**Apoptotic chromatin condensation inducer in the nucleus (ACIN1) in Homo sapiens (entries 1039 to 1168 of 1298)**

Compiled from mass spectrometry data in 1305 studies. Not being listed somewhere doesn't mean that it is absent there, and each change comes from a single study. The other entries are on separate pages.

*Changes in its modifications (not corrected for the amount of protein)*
  S243 phosphorylation (Q9UKV3): MRTX1257 (24 h) vs DMSO [human SW837 colorectal cancer cells]: 1.7x lower (n=4)
  S295 phosphorylation (Q9UKV3): 10% serum (10 min) vs untreated [human HaCaT cells]: 4.4x higher (n=4)
  S295 phosphorylation (Q9UKV3): vvDD-IL2 vaccinia virus infection vs mock [human PANC-1 pancreatic carcinoma cells]: 2x higher (n=4)
  S328 phosphorylation (Q9UKV3): MRTX1257 (24 h) vs DMSO [human NCI-H358 lung cancer cells]: 1.5x higher (n=4)
  S328 phosphorylation (Q9UKV3): ARS-1620 (24 h) vs DMSO [human MIA PaCa-2 pancreatic cancer cells grown in 3D ultra-low adherence culture]: 2.9x higher (n=3)
  S328 phosphorylation (Q9UKV3): MRTX1257 (24 h) vs DMSO [human MIA PaCa-2 pancreatic cancer cells]: 3.1x higher (n=4)
  S328 phosphorylation (Q9UKV3): 18 nM carfilzomib (24 h) vs DMSO [human MM.1S multiple myeloma cells]: 37x higher (n=3)
  S328 phosphorylation (Q9UKV3): lapatinib (24 h) vs DMSO [human OE19 oesophageal adenocarcinoma cells]: 2.2x higher (n=3)
  S328 phosphorylation (Q9UKV3): DYRK1A(WT)-SFB overexpression vs parental [human RPE-1 retinal pigment epithelial cells]: 1.5x higher (n=4)
  S328 phosphorylation (Q9UKV3): kinase-dead DYRK1A(K188R)-SFB vs wild-type DYRK1A-SFB overexpression [human RPE-1 retinal pigment epithelial cells]: 2.1x lower (n=4)
  S365 phosphorylation (Q9UKV3): hypoxia and glucose deprivation vs normoxia and glucose-replete [human 5637 bladder cancer cells]: 2x higher (n=3)
  S365 phosphorylation (Q9UKV3): orthochromatic stage vs polychromatophilic stage [FACS-sorted erythroid cells from in vitro differentiation of human CD34+ hematopoietic stem and progenitor cells]: 2.4x higher (n=4)
  S365 phosphorylation (Q9UKV3): Salmonella infection (2 h) vs uninfected [human HCT116 cells]: 1.8x higher (n=3)
  S365 phosphorylation (Q9UKV3): vvDD-IL2 vaccinia virus infection vs mock [human PANC-1 pancreatic carcinoma cells]: 1.3x higher (n=4)
  S365 phosphorylation (Q9UKV3): USP7 inhibitor (2 h) vs untreated [human retinal pigment epithelial cells]: 1.3x higher (n=3)
  S365 phosphorylation (Q9UKV3): USP7 inhibitor (4 h) vs untreated [human retinal pigment epithelial cells]: 1.6x higher (n=2)
  S365 phosphorylation (Q9UKV3): DYRK1B-SFB overexpression (doxycycline, 36 h) vs DYRK1B control line [human RPE1 epithelial cells]: 1.4x higher (n=2)
  S365 phosphorylation (Q9UKV3): DYRK1A(WT)-SFB overexpression vs parental [human RPE-1 retinal pigment epithelial cells]: 2.1x higher (n=4)
  S365 phosphorylation (Q9UKV3): kinase-dead DYRK1A(K188R)-SFB vs wild-type DYRK1A-SFB overexpression [human RPE-1 retinal pigment epithelial cells]: 2.1x lower (n=4)
  S365 phosphorylation (Q9UKV3): 8 days vs 0 min of differentiation [human pluripotent stem cells differentiating into cerebral organoids]: 1.6x higher (n=4)
  S377 phosphorylation (Q9UKV3): 30 min anti-IgM stimulation vs unstimulated, both with DMSO solvent [human BL-2 Burkitt lymphoma cells]: 1.4x lower (n=2)
  S377 phosphorylation (Q9UKV3): MRTX1257 (24 h) vs DMSO [human MIA PaCa-2 pancreatic cancer cells]: 2.5x higher (n=4)
  S377 phosphorylation (Q9UKV3): vvDD-IL2 vaccinia virus infection vs mock [human PANC-1 pancreatic carcinoma cells]: 1.5x higher (n=4)
  S377 phosphorylation (Q9UKV3): okadaic acid vs untreated [human retinal pigment epithelial cells]: 2.2x higher (n=3)
  S384 phosphorylation (Q9UKV3): brigatinib (2.5 µM, 24 h) vs untreated [human OVCAR-8 ovarian cancer cells]: 2x lower (n=3)
  S384 phosphorylation (Q9UKV3): MRTX1257 (72 h) vs DMSO [human SW837 colorectal cancer cells]: 1.5x higher (n=4)
  S386 phosphorylation (Q9UKV3): 10% serum (10 min) vs untreated [human ML-1 cells]: 2.3x lower (n=4)
  S386 phosphorylation (Q9UKV3): 2 µM rosiglitazone vs solvent control [differentiated human SGBS adipocytes at day 12]: 5.4x lower (n=4)
  S386 phosphorylation (Q9UKV3): MRTX1257 (72 h) vs DMSO [human SW837 colorectal cancer cells]: 1.5x higher (n=4)
  S386 and/or S388 phosphorylation (Q9UKV3): cisplatin for 24 h vs untreated, V5 control cells [human OVCAR5 ovarian cancer cells]: 4.4x higher (n=4)
  S386 and/or S388 phosphorylation (Q9UKV3): cisplatin for 24 h vs untreated, V5-CT45 cells [human OVCAR5 ovarian cancer cells]: 9.3x higher (n=4)
  S386 and/or S388 phosphorylation (Q9UKV3): okadaic acid vs untreated [human retinal pigment epithelial cells]: 1.4x lower (n=3)
  S388 phosphorylation (Q9UKV3): SARS-CoV-2 infection (24 h) vs mock [human A549-ACE2 cells]: 1.6x higher (n=3)
  S388 phosphorylation (Q9UKV3): mavacamten vs DMSO control [human cardiac organoids derived from pluripotent stem cells in culture]: 25x higher (n=4)
  S388 phosphorylation (Q9UKV3): nifedipine vs DMSO control [human cardiac organoids derived from pluripotent stem cells in culture]: 27x higher (n=4)
  S388 phosphorylation (Q9UKV3): MRTX1257 (24 h) vs DMSO [human NCI-H358 lung cancer cells]: 1.5x higher (n=4)
  S388 phosphorylation (Q9UKV3): MRTX1257 (24 h) vs DMSO [human MIA PaCa-2 pancreatic cancer cells]: 2.1x higher (n=4)
  S388 phosphorylation (Q9UKV3): 10% serum (10 min) vs untreated [human ML-1 cells]: 2.3x lower (n=4)
  S388 phosphorylation (Q9UKV3): 2 µM rosiglitazone vs solvent control [differentiated human SGBS adipocytes at day 12]: 5.4x lower (n=4)
  S388 phosphorylation (Q9UKV3): MRTX1257 (72 h) vs DMSO [human SW837 colorectal cancer cells]: 1.4x higher (n=4)
  S400 phosphorylation (Q9UKV3): 10% serum (10 min) vs untreated [human HaCaT cells]: 1.8x higher (n=4)
  S400 phosphorylation (Q9UKV3): glucagon vs vehicle [human hepatocellular carcinoma cells, phosphopeptide-enriched]: 14x higher (n=4)
  S400 phosphorylation (Q9UKV3): activation for 15 min vs unstimulated [human Jurkat T cells]: 2.2x higher (n=3)
  S400 phosphorylation (Q9UKV3): MRTX1257 (24 h) vs DMSO [human MIA PaCa-2 pancreatic cancer cells]: 1.8x higher (n=4)
  S400 phosphorylation (Q9UKV3): 10% serum (10 min) vs untreated [human MIA PaCa-2 cells]: 2.4x higher (n=4)
  S400 phosphorylation (Q9UKV3): cisplatin for 24 h vs untreated, V5-CT45 cells [human OVCAR5 ovarian cancer cells]: 6.4x lower (n=4)
  S400 phosphorylation (Q9UKV3): vvDD-IL2 vaccinia virus infection vs mock [human PANC-1 pancreatic carcinoma cells]: 1.4x higher (n=4)
  S400 phosphorylation (Q9UKV3): additional 10% serum (10 min) vs untreated [human SU-DHL-4 cells]: 1.8x higher (n=4)
  S410 phosphorylation (Q9UKV3): 2 µM rosiglitazone vs solvent control [differentiated human SGBS adipocytes at day 12]: 2.9x higher (n=4)
  S410 phosphorylation (Q9UKV3): differentiated adipocytes (solvent) vs preadipocytes [differentiated human SGBS adipocytes at day 12 vs human SGBS preadipocytes]: 4.2x lower (n=4)
  S410 phosphorylation (Q9UKV3): 8 days vs 0 min of differentiation [human pluripotent stem cells differentiating into cerebral organoids]: 1.4x lower (n=4)
  S478 phosphorylation (Q9UKV3): 10% serum (10 min) vs untreated [human cardiac myocytes (HCM) in culture]: 1.6x lower (n=4)
  S478 phosphorylation (Q9UKV3): activation for 6 h vs unstimulated [human Jurkat T cells]: 2x lower (n=3)
  S478 phosphorylation (Q9UKV3): LB-100 (4 µM, 12 h) vs untreated [human SW-480 colorectal adenocarcinoma cells]: 2.4x lower (n=4)
  S481 phosphorylation (Q9UKV3): 10% serum (10 min) vs untreated [human DLD-1 cells]: 29x higher (n=4)
  S482 phosphorylation (Q9UKV3): 10% serum (10 min) vs untreated [human cardiac myocytes (HCM) in culture]: 110x lower (n=4)
  S482 phosphorylation (Q9UKV3): hypoxia and glucose deprivation vs normoxia and glucose-replete [human T24 bladder cancer cells]: 2x higher (n=3)
  S490 phosphorylation (Q9UKV3): 10% serum (10 min) vs untreated [human DLD-1 cells]: 2x lower (n=4)
  S490 phosphorylation (Q9UKV3): activation for 6 h vs unstimulated [human Jurkat T cells]: 3.6x lower (n=3)
  S490 phosphorylation (Q9UKV3): activation for 18 h vs unstimulated [human Jurkat T cells]: 1.8x lower (n=3)
  S490 phosphorylation (Q9UKV3): cisplatin for 24 h vs untreated, V5 control cells [human OVCAR5 ovarian cancer cells]: 2.6x higher (n=4)
  S490 phosphorylation (Q9UKV3): kinase-dead DYRK1A(K188R)-SFB vs wild-type DYRK1A-SFB overexpression [human RPE-1 retinal pigment epithelial cells]: 1.8x higher (n=4)
  S490 phosphorylation (Q9UKV3): MRTX1257 (24 h) vs DMSO [human SW837 colorectal cancer cells]: 1.8x higher (n=4)
  S499 phosphorylation (Q9UKV3): DYRK1B-SFB overexpression (doxycycline, 36 h) vs DYRK1B control line [human RPE1 epithelial cells]: 2.4x higher (n=2)
  S513 phosphorylation (Q9UKV3): vvDD-IL2 vaccinia virus infection vs mock [human PANC-1 pancreatic carcinoma cells]: 1.5x lower (n=4)
  S551 phosphorylation (Q9UKV3): vvDD-IL2 vaccinia virus infection vs mock [human PANC-1 pancreatic carcinoma cells]: 1.5x higher (n=4)
  S551 phosphorylation (Q9UKV3): okadaic acid vs untreated [human retinal pigment epithelial cells]: 1.4x higher (n=3)
  S561 phosphorylation (Q9UKV3): Salmonella infection (30 min) vs uninfected [human HCT116 cells]: 4.3x higher (n=3)
  S561 phosphorylation (Q9UKV3): Salmonella infection for 2 h vs 30 min [human HCT116 cells]: 2.6x lower (n=3)
  S561 phosphorylation (Q9UKV3): glucagon vs vehicle [human hepatocellular carcinoma cells, phosphopeptide-enriched]: 7.8x higher (n=4)
  S561 phosphorylation (Q9UKV3): FGF4 (1 h) vs untreated [human MCF-7 breast cancer cells]: 3.6x higher (n=3)
  S561 phosphorylation (Q9UKV3): vvDD-IL2 vaccinia virus infection vs mock [human PANC-1 pancreatic carcinoma cells]: 1.8x higher (n=4)
  S561 phosphorylation (Q9UKV3): okadaic acid vs untreated [human retinal pigment epithelial cells]: 1.3x lower (n=3)
  S561 phosphorylation (Q9UKV3): DYRK1B-SFB overexpression (doxycycline, 36 h) vs DYRK1B control line [human RPE1 epithelial cells]: 1.7x higher (n=2)
  S561 phosphorylation (Q9UKV3): additional 10% serum (10 min) vs untreated [human SU-DHL-4 cells]: 1.5x higher (n=4)
  S593 phosphorylation (Q9UKV3): MRTX1257 (72 h) vs DMSO [human SW837 colorectal cancer cells]: 1.9x higher (n=4)
  S595 phosphorylation (Q9UKV3): MRTX1257 (24 h) vs DMSO [human MIA PaCa-2 pancreatic cancer cells]: 4.6x higher (n=4)
  S595 phosphorylation (Q9UKV3): 8 days vs 0 min of differentiation [human pluripotent stem cells differentiating into cerebral organoids]: 2x lower (n=4)
  S595 phosphorylation (Q9UKV3): MRTX1257 (24 h) vs DMSO [human SW837 colorectal cancer cells]: 1.5x higher (n=4)
  S595 phosphorylation (Q9UKV3): MRTX1257 (72 h) vs DMSO [human SW837 colorectal cancer cells]: 2.6x higher (n=4)
  S639 phosphorylation (Q9UKV3): 8 days vs 0 min of differentiation [human pluripotent stem cells differentiating into cerebral organoids]: 1.5x lower (n=4)
  S655 phosphorylation (Q9UKV3): USP7 inhibitor (2 h) vs untreated [human retinal pigment epithelial cells]: 1.5x lower (n=3)
  S655 phosphorylation (Q9UKV3): USP7 inhibitor (4 h) vs untreated [human retinal pigment epithelial cells]: 2x lower (n=2)
  S655 phosphorylation (Q9UKV3): okadaic acid vs untreated [human retinal pigment epithelial cells]: 1.6x lower (n=3)
  S655 phosphorylation (Q9UKV3): LB-100 (4 µM, 12 h) vs untreated [human SW-480 colorectal adenocarcinoma cells]: 1.8x lower (n=4)
  S655 phosphorylation (Q9UKV3): MRTX1257 (24 h) vs DMSO [human SW837 colorectal cancer cells]: 1.5x higher (n=4)
  S655 phosphorylation (Q9UKV3): MRTX1257 (72 h) vs DMSO [human SW837 colorectal cancer cells]: 2.7x higher (n=4)
  S655 phosphorylation (Q9UKV3): hypoxia and glucose deprivation vs normoxia and glucose-replete [human T24 bladder cancer cells]: 1.8x higher (n=3)
  S657 phosphorylation (Q9UKV3): MRTX1257 (72 h) vs DMSO [human NCI-H358 lung cancer cells]: 2.1x higher (n=4)
  S657 phosphorylation (Q9UKV3): brigatinib (2.5 µM, 24 h) vs untreated [human OVCAR-8 ovarian cancer cells]: 1.7x higher (n=3)
  S657 phosphorylation (Q9UKV3): okadaic acid vs untreated [human retinal pigment epithelial cells]: 1.5x lower (n=3)
  S657 phosphorylation (Q9UKV3): DYRK1A(WT)-SFB overexpression vs parental [human RPE-1 retinal pigment epithelial cells]: 1.5x higher (n=4)
  S657 phosphorylation (Q9UKV3): kinase-dead DYRK1A(K188R)-SFB vs wild-type DYRK1A-SFB overexpression [human RPE-1 retinal pigment epithelial cells]: 1.6x lower (n=4)
  S657 phosphorylation (Q9UKV3): differentiated adipocytes (solvent) vs preadipocytes [differentiated human SGBS adipocytes at day 12 vs human SGBS preadipocytes]: 9.3x lower (n=4)
  S657 phosphorylation (Q9UKV3): MRTX1257 (24 h) vs DMSO [human SW837 colorectal cancer cells]: 1.6x higher (n=4)
  S657 phosphorylation (Q9UKV3): MRTX1257 (72 h) vs DMSO [human SW837 colorectal cancer cells]: 2.2x higher (n=4)
  S665 phosphorylation (Q9UKV3): cisplatin for 24 h vs untreated, V5-CT45 cells [human OVCAR5 ovarian cancer cells]: 2.2x lower (n=4)
  S698 phosphorylation (Q9UKV3): MRTX1257 (24 h) vs DMSO [human MIA PaCa-2 pancreatic cancer cells]: 1.6x lower (n=4)
  S698 phosphorylation (Q9UKV3): LB-100 (4 µM, 12 h) vs untreated [human SW-480 colorectal adenocarcinoma cells]: 4.3x higher (n=4)
  S700 phosphorylation (Q9UKV3): vvDD-IL2 vaccinia virus infection vs mock [human PANC-1 pancreatic carcinoma cells]: 1.7x higher (n=4)
  S710 phosphorylation (Q9UKV3): hypoxia and glucose deprivation vs normoxia and glucose-replete [human 5637 bladder cancer cells]: 2.1x higher (n=3)
  S710 phosphorylation (Q9UKV3): HBSS starvation (1 h) vs fed DMEM [human A549 cells]: 3x higher (n=6)
  S710 phosphorylation (Q9UKV3): SARS-CoV-2 infection (24 h) vs mock [human A549-ACE2 cells]: 2.6x higher (n=3)
  S710 phosphorylation (Q9UKV3): 30 min anti-IgM stimulation vs unstimulated, both with DMSO solvent [human BL-2 Burkitt lymphoma cells]: 2.3x higher (n=2)
  S710 phosphorylation (Q9UKV3): 10% serum (10 min) vs untreated [human BT-474 cells]: 3.1x higher (n=4)
  S710 phosphorylation (Q9UKV3): 10% serum (10 min) vs untreated [human cardiac myocytes (HCM) in culture]: 2.1x higher (n=4)
  S710 phosphorylation (Q9UKV3): 10% serum (10 min) vs untreated [human DLD-1 cells]: 1.9x higher (n=4)
  S710 phosphorylation (Q9UKV3): MRTX1257 (24 h) vs DMSO [human NCI-H358 lung cancer cells]: 1.5x lower (n=4)
  S710 phosphorylation (Q9UKV3): 10% serum (10 min) vs untreated [human HaCaT cells]: 2.9x higher (n=4)
  S710 phosphorylation (Q9UKV3): Salmonella infection (30 min) vs uninfected [human HCT116 cells]: 3.3x higher (n=3)
  S710 phosphorylation (Q9UKV3): Salmonella infection (2 h) vs uninfected [human HCT116 cells]: 2.2x higher (n=3)
  S710 phosphorylation (Q9UKV3): glucagon vs vehicle [human hepatocellular carcinoma cells, phosphopeptide-enriched]: quantified only in glucagon (n=4)
  S710 phosphorylation (Q9UKV3): monkeypox virus infection (24 h) vs mock [human foreskin fibroblast HFF-1 cells]: 2.6x higher (n=5)
  S710 phosphorylation (Q9UKV3): cardiac progenitor cell EVs (30 min) vs PBS [human HMEC-1 microvascular endothelial cells]: 1.7x higher (n=3)
  S710 phosphorylation (Q9UKV3): calcium ionophore-derived EVs (30 min) vs PBS [human HMEC-1 microvascular endothelial cells]: 1.9x higher (n=3)
  S710 phosphorylation (Q9UKV3): activation for 6 h vs unstimulated [human Jurkat T cells]: 1.9x higher (n=3)
  S710 phosphorylation (Q9UKV3): FGF4 (1 h) vs untreated [human MCF-7 breast cancer cells]: 5.8x higher (n=3)
  S710 phosphorylation (Q9UKV3): tamoxifen-resistant (TAMR) vs parental, both serum-starved and unstimulated [human MCF7 breast cancer cells]: 2.6x higher (n=3)
  S710 phosphorylation (Q9UKV3): EGF 5 nM (10 min) vs unstimulated in parental cells [human MCF7 breast cancer cells]: 4.3x higher (n=3)
  S710 phosphorylation (Q9UKV3): EGF 5 nM (10 min) vs unstimulated in LTED cells [human MCF7 breast cancer cells]: 4.7x higher (n=3)
  S710 phosphorylation (Q9UKV3): EGF 5 nM (10 min) vs unstimulated in TAMR cells [human MCF7 breast cancer cells]: 3.4x higher (n=3)
  S710 phosphorylation (Q9UKV3): vvDD-IL2 vaccinia virus infection vs mock [human PANC-1 pancreatic carcinoma cells]: 1.7x higher (n=4)
  S710 phosphorylation (Q9UKV3): DYRK1A(WT)-SFB overexpression vs parental [human RPE-1 retinal pigment epithelial cells]: 1.4x lower (n=4)
  S710 phosphorylation (Q9UKV3): trametinib plus gefitinib pretreatment vs no inhibitor, both stimulated with NGF for 45 min [human SH-SY5Y neuroblastoma cells stably expressing TrkA]: 2.9x lower (n=3)
  S710 phosphorylation (Q9UKV3): BDNF for 45 min vs unstimulated [human SH-SY5Y neuroblastoma cells stably expressing TrkB]: 3.6x higher (n=3)
  S710 phosphorylation (Q9UKV3): SCF (8 min) vs untreated [human skin-derived mast cells cultured from skin]: 3.9x higher (n=3)
  S710 phosphorylation (Q9UKV3): SCF (30 min) vs untreated [human skin-derived mast cells cultured from skin]: 2.7x higher (n=3)
  S710 phosphorylation (Q9UKV3): SCF (8 min) vs untreated [human skin-derived mast cells cultured from foreskin tissue]: 3.9x higher (n=3)
  S710 phosphorylation (Q9UKV3): SCF (30 min) vs untreated [human skin-derived mast cells cultured from foreskin tissue]: 2.7x higher (n=3)
  S710 phosphorylation (Q9UKV3): additional 10% serum (10 min) vs untreated [human SU-DHL-4 cells]: 1.8x higher (n=4)